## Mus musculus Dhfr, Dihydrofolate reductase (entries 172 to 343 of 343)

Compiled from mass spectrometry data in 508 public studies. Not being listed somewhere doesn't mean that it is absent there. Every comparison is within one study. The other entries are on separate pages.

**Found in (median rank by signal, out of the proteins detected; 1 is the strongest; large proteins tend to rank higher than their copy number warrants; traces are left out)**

  spleen B cells: #2100 of 5900 (2 studies, 1800 to 2300)
  AML cells: #2100 of 5600 (1 study)
  hepatoma cells: #2600 of 8600 (1 study)
  lung tumor: #2000 of 5000 (2 studies, 1800 to 2100)
  spinal cord stem cell cultures: #2000 of 4900 (1 study)
  hepatocytes: #1800 of 3900 (5 studies, 500 to 2400)
  mini-oocytes: #2200 of 6000 (1 study)
  small intestine epithelium: #1900 of 4200 (2 studies, 1200 to 2500)
  calvarial osteoblasts: #2000 of 4800 (1 study)
  lung fibroblasts: #2400 of 7100 (1 study)
  intestinal epithelial cells: #2500 of 7300 (1 study)
  colon: #2100 of 4800 (7 studies, 1200 to 3100)
  cortical thymic epithelial cells: #1600 of 2900 (1 study)
  forepaw: #1800 of 3500 (1 study)
  CT26 cells: #1400 of 2100 (1 study)
  splenic red pulp macrophages: #2500 of 6400 (1 study)
  B cells: #2400 of 6000 (3 studies, 1900 to 3000)
  Paneth cells: #2100 of 4600 (1 study)
  bone marrow inflammatory monocytes: #2600 of 6700 (1 study)
  gonadal adipose tissue: #2600 of 6400 (1 study)
  synovial fluid cells: #1800 of 3100 (1 study)
  alveolar macrophages: #2100 of 4000 (1 study)
  Paneth cells (Mus musculus with Salmonella enterica): #2300 of 4600 (1 study)
  colon epithelial cells: #2600 of 5800 (4 studies, 770 to 2700)
  cecum: #2200 of 4200 (1 study)
  colon (Mus musculus with Citrobacter rodentium): #2400 of 4700 (1 study)
  liver sinusoidal endothelial cells: #2800 of 6500 (1 study)
  pericytes: #2500 of 5000 (1 study)
  blood basophils: #2100 of 3700 (1 study)
  ileum: #2800 of 6100 (1 study)
  spleen T cells: #2000 of 3300 (1 study)
  bone marrow-derived dendritic cells: #2100 of 3200 (1 study)
  distal colon: #2800 of 6000 (1 study)
  brown adipose tissue: #3100 of 7000 (2 studies, 2000 to 4200)
  kidney medullary cells: #2400 of 4200 (1 study)
  proximal colon: #2900 of 5900 (1 study)
  cortical neurons: #2900 of 5500 (5 studies, 940 to 5700)
  cortical neurons (Mus musculus with West Nile virus): #2700 of 4800 (1 study)
  peritoneal macrophages: #3200 of 6800 (1 study)
  retina: #3000 of 5800 (3 studies, 2400 to 5000)
  pancreatic islets: #3600 of 8500 (2 studies, 2700 to 4600)
  marginal zone B cells: #2800 of 4900 (1 study)
  splenic marginal zone B cells: #2800 of 4900 (1 study)
  colon epithelium (Mus musculus with Citrobacter rodentium): #3200 of 6300 (1 study)
  gonadal white adipocytes: #3600 of 7600 (1 study)
  brain endothelial cells: #3300 of 6400 (2 studies)
  epididymal white adipose tissue: #3100 of 5500 (4 studies, 2200 to 4300)
  subcutaneous white adipose tissue: #3300 of 6100 (3 studies, 3000 to 3600)
  cerebellum: #3000 of 5100 (2 studies, 1300 to 4800)
  reprogrammed hepatocytes: #2600 of 3800 (1 study)
  sublingual gland: #2700 of 3900 (1 study)
  spinal cord: #3600 of 6900 (1 study)
  naive CD8+ T cells: #3000 of 4700 (2 studies, 2900 to 3200)
  neural retina: #3500 of 6200 (2 studies, 3300 to 3700)
  glomeruli: #4400 of 9700 (1 study)
  kidney glomerulus: #4200 of 8800 (1 study)
  hippocampus: #3900 of 7200 (2 studies, 3600 to 4200)
  pancreas: #4000 of 7400 (2 studies, 4000 to 4100)
  lung: #3900 of 7000 (9 studies, middle half 2000 to 4200)
  hippocampal neurons: #4100 of 7300 (2 studies, 4000 to 4200)
  forebrain: #4200 of 7600 (1 study)
  hypothalamus: #4100 of 7100 (2 studies, 4100 to 4200)
  brain: #4300 of 7700 (8 studies, middle half 3400 to 5100)
  microglia: #3900 of 6200 (5 studies, 980 to 5300)
  dorsal root ganglion: #4800 of 8800 (2 studies, 3900 to 5600)
  skeletal muscle: #4400 of 7500 (2 studies, 3100 to 5800)
  diaphragm: #4100 of 6100 (1 study)
  cerebral cortex: #4700 of 7700 (2 studies, 3500 to 5900)
  primary neurons: #5500 of 9200 (1 study)
  thalamus: #5900 of 8800 (1 study)

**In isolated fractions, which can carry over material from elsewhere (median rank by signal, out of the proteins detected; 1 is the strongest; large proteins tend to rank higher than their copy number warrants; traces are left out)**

  C2C12 cells, cytoplasm: #270 of 6900 (1 study)
  mesothelial cells, cytosol: #220 of 4200 (1 study)
  bone marrow, cytoplasm: #410 of 7300 (1 study)
  hepatic stellate cells, cytosol: #420 of 3100 (1 study)
  liver, post-nuclear supernatant: #480 of 3800 (1 study)
  stem cells, chromatin: #640 of 4300 (1 study)
  embryonic stem cells, nucleus: #700 of 4200 (1 study)
  liver, membranes: #690 of 3500 (1 study)
  liver, extracellular matrix: #670 of 2800 (1 study)
  cancer-associated fibroblasts, culture medium: #760 of 3400 (1 study)
  cortical cultures, culture medium (Mus musculus with Human alphaherpesvirus 1): #710 of 2600 (1 study)
  kidney, nuclear extract: #1200 of 7200 (1 study)
  small intestinal epithelial cells, cytosol: #990 of 4900 (1 study)
  bone marrow neutrophils, neutrophil extracellular traps: #960 of 4600 (1 study)
  MH-S cells, extracellular vesicles: #930 of 4300 (1 study)
  frontal cortex, synaptosomes: #800 of 3000 (1 study)
  liver, cytoplasm: #1300 of 6600 (1 study)
  T-cell blasts, T-cell immunological synaptosomes: #900 of 3300 (1 study)
  embryonic stem cells, chromatin: #1600 of 7900 (1 study)
  bone marrow, membranes: #1600 of 8500 (1 study)
  liver, nuclear extract: #1900 of 6500 (1 study)
  brain microvessels, microvascular fragments: #2500 of 9100 (1 study)

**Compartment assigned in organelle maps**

  cytosol: E14TG2a cells
  cytoplasm: liver

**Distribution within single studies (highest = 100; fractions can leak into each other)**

  liver 100, kidney 85, brain 12
  thymus 100, kidney 34, spleen 16, lung 4
  BV-2 cells 100, cultured microglia 6, microglia 4
  liver 100, kidney 98, brain 24
  kidney 100, bone marrow 57, liver 45, spleen 39, down to brain 4
  paw skin 100, sciatic nerve 68, dorsal spinal cord 34, dorsal root ganglion 29
  fractions of neural stem cells: cytosol 100, whole 48, nucleus 5

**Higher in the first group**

  primary B cells from mouse lymph nodes, activated in culture | LPS + IL-4 stimulation vs naive | 1.9-fold (n=3)
  primary B cells from mouse lymph nodes | activated vs naive | 1.8-fold (n=3)
  CD19+ B cells sorted from lymph nodes of adult C57BL/6 mice | LPS and IL-4 (24 h) vs naive | 2.2-fold (n=3)
  B cells purified from lymph nodes of adult C57BL/6 mice | anti-CD40 (40 h) vs naive | 2.5-fold (n=3)
  B cells purified from lymph nodes of adult C57BL/6 mice | anti-CD40 + IL-4 (40 h) vs naive | 4.6-fold (n=3)
  B cells purified from lymph nodes of adult C57BL/6 mice | anti-IgM (40 h) vs naive | 7.2-fold (n=3)
  B cells purified from lymph nodes of adult C57BL/6 mice | anti-IgM + anti-CD40 (40 h) vs naive | 7.2-fold (n=3); this study has 2 more such comparisons
  CD8+ T cells from wild-type mice | CD3/CD28 stimulation for 48 h vs not stimulated, Foxk1 knockout | 3.9-fold (n=4)
  cochleae of male BALB/c mice vs cochleae of adult male BALB/c mice | neonatal vs normal-hearing adult | 2.7-fold (n=3)
  corpus callosum of mice | lysolecithin lesion at 7 dpi vs no injection | 1.6-fold (n=4)
  mouse embryonic fibroblasts and early iPSC colonies during reprogramming with Yamanaka factors | day 3 vs day 0 of reprogramming, CYLD-deficient | 2-fold (n=3)
  mouse embryonic stem cell-derived gastruloids | 48 h vs 0 h | 1.6-fold (n=3)
  mouse embryonic stem cell-derived gastruloids | 72 h vs 0 h | 1.7-fold (n=3)
  mouse embryonic stem cell-derived gastruloids | 96 h vs 0 h | 1.7-fold (n=3)
  mouse embryonic stem cell-derived gastruloids | 120 h vs 0 h | 1.8-fold (n=3)
  mouse HL-1 cardiomyocyte cells | hypoxia (10% O2) 24 h vs normoxia | 1.8-fold (n=3)
  immortalized mouse macrophages with CRISPR MARCKS knockout | LPS (6 h) vs untreated, in MARCKS knockout cells | 1.5-fold (n=3)
  immortalized mouse macrophages with CRISPR MARCKS knockout | LPS (24 h) vs untreated, in MARCKS knockout cells | 1.5-fold (n=3)
  mouse kidney medullary (KM) cells | ethanol vs untreated, in wild-type cells | 1.9-fold (n=3)
  mouse kidney medullary (KM) cells | ethanol vs untreated, in Bbs4 knockout cells | 2.3-fold (n=3)
  acutely isolated (CD11b MACS) microglia from mice | Cln3Δex7/8 homozygous vs control, at 12 months of age | 1.9-fold (n=4)
  naive CD4+ T cells purified from spleens of mice | 24 h activation with anti-CD3/CD28 vs resting, young mice | 3.5-fold (n=3)
  mouse NIH-3T3 fibroblasts | valinomycin vs vehicle | 2.7-fold (n=3)
  oocytes isolated from mouse ovaries | postnatal day 15 vs day 10 | 2-fold (n=6)
  pancreatic islets of female mice | beta-cell Vps41 knockout vs floxed control | 1.9-fold (n=3)
  primary hepatocytes isolated from liver of adult male C57BL/6NTac mice and 2D-cultured vs liver of adult male C57BL/6NTac mice | 24 h 2D culture of primary hepatocytes vs whole liver | 1.8-fold (n=8)
  phagosomes isolated from RAW264.7 mouse macrophages | IFN-γ activation vs resting | 2.8-fold (n=3)
  sciatic nerve of 4-week-old female mice | spared nerve injury vs sham surgery, 14 days after | 1.5-fold (n=5)
  sciatic nerve of 4-week-old male mice | spared nerve injury vs sham surgery, 14 days after | 1.8-fold (n=6)
  flow-sorted splenic CD4+ T cells from Plasmodium chabaudi-infected mice at day 6 of infection | activated (CD11a-positive) vs control (CD11a-negative) CD4+ T cells, in wild-type mice | 4-fold (n=3)
  flow-sorted splenic CD4+ T cells from Plasmodium chabaudi-infected mice at day 6 of infection | activated (CD11a-positive) vs control (CD11a-negative) CD4+ T cells, in P2rx7 knockout mice | 5.2-fold (n=3)

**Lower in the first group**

  splenic B cells from Cd23-cre mice activated for 24 h on CD40L-expressing feeder cells with IL-4 | Eif4a1 knockout vs wild type | 1.6-fold (n=3)
  primary B cells from mouse lymph nodes, activated in culture | rapamycin vs no rapamycin, both with anti-IgM + anti-CD40 + IL-4 | 2.5-fold (n=3)
  primary B cells from mouse lymph nodes | MYCi361 vs untreated, both activated | 2.6-fold (n=3)
  blastocysts from C57BL/6J female x PWK/PhJ male mice, cultured in vitro from 8-cell embryos vs full-grown oocytes of C57BL/6J female mice | blastocyst vs full-grown oocyte | 1.9-fold (n=2)
  brain of C57BL/6J mice | 4 weeks vs 1 week of age | 4.1-fold (n=9)
  primary CD4+ T cells from mice transduced with an empty vector | CD3/CD28 activation for 48 h vs non-stimulated, empty vector | 1.6-fold (n=4)
  EpCAM+ colonic epithelial cells sorted from distal colon of C57BL/6 mice | wild-type C. rodentium-attached cells (6 dpi) vs uninfected | 2.2-fold (n=3)
  EpCAM+ colonic epithelial cells sorted from distal colon of C57BL/6 mice | CRM12 C. rodentium-attached cells (6 dpi) vs uninfected | 2.3-fold (n=3)
  mouse embryonic fibroblasts and early iPSC colonies during reprogramming with Yamanaka factors | CYLD-deficient vs wild-type, day 3 of reprogramming | 1.6-fold (n=3)
  J774.2 mouse macrophage cells | Mycobacterium tuberculosis infection (MOI 5, 24 h) vs uninfected | 1.5-fold (n=3)
  kidney of adult mice | unilateral ureteral obstruction vs sham operation | 4.7-fold (n=5)
  kidney of male mice | ischemia-reperfusion injury vs sham, both on control diet | 1.7-fold (n=3)
  whole lenses of postnatal day 1 C57BL/6J mice vs whole lenses of embryonic day 15.5 C57BL/6J mice | postnatal day 1 vs embryonic day 15.5, wild type | 1.4-fold (n=3)
  liver of LAP-tTA/tetO-MYC mice | MYC-driven hepatocellular carcinoma (MYC on) vs normal liver (MYC off) | 2.9-fold (n=9)
  liver of mice | Suox knockout vs wild type | 1.6-fold (n=5)
  liver of mice | liver-specific Lonp1 knockout vs wild type | 1.9-fold (n=3)
  quiescent primary lung fibroblasts from mice, grown to confluence in culture | 450 mOsm/l medium vs 350 mOsm/l control, both at 37 °C | 1.7-fold (n=2)
  mouse MH22a hepatoma cells | tirapazamine-resistant subline (kept in 5 µM tirapazamine) vs parental line | 2-fold (n=3)
  oocyte-like cells (mini-oocytes) induced in culture from mouse embryonic stem cells vs fully grown oocytes collected from ovaries of mice | 4F mini-oocytes (day 21) vs in vivo fully grown oocytes | 1.6-fold (n=3)
  oocyte-like cells (mini-oocytes) induced in culture from mouse embryonic stem cells vs fully grown oocytes collected from ovaries of mice | 8F mini-oocytes (day 21) vs in vivo fully grown oocytes | 3.2-fold (n=3)
  neocortex lysate of CD-1 mice | P0 vs E17 | 2.1-fold (n=3)
  mouse NIH-3T3 fibroblasts | valinomycin with oleic acid vs valinomycin alone | 1.5-fold (n=3)
  mouse NIH/3T3 fibroblasts | cycloheximide vs control | 1.9-fold (n=4)
  serum-free conditioned medium of mouse RAW264.7 macrophage cells | DMXAA (4 h) vs DMSO | 2.9-fold (n=3)
  spleen of C57BL/6J mice | 4 weeks vs 1 week of age | 1.6-fold (n=10)

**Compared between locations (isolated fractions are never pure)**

  extracellular vesicles from mouse 4T1 breast cancer cells | MoVes vs large EVs | 3.1-fold lower (n=3)
  Mus musculus | GFP-positive interneurons vs GFP-negative cells, both from sham mice | 2-fold higher (n=6)
  Mus musculus | kidney vs brain | 6.9-fold higher (n=2)
  Mus musculus | kidney vs brain | 4-fold higher (n=2)
  Mus musculus nuclear extract | kidney vs liver, ZT4 | 2-fold higher (n=3)
  Mus musculus nuclear extract | kidney vs liver, ZT7 | 2.3-fold higher (n=3)
  Mus musculus | liver vs brain | 8.2-fold higher (n=2)
  Mus musculus | liver vs brain | 4.1-fold higher (n=2)
  Mus musculus | lung vs kidney | 9-fold lower (n=3)
  Mus musculus nuclear extract | lung vs liver, ZT7 | 2.3-fold lower (n=3)
  Mus musculus nuclear extract | lung vs liver, ZT10 | 10-fold lower (n=3)
  mouse neural stem cells | nucleus vs whole cell input | 9.6-fold lower (n=4)
  mouse neural stem cells | nucleus vs cytosol | 19-fold lower (n=4)
  Mus musculus T-cell blasts | TIS vs parental cell lysate | 1.6-fold higher (n=3)
  Mus musculus | thymus vs spleen | 5.4-fold higher (n=3)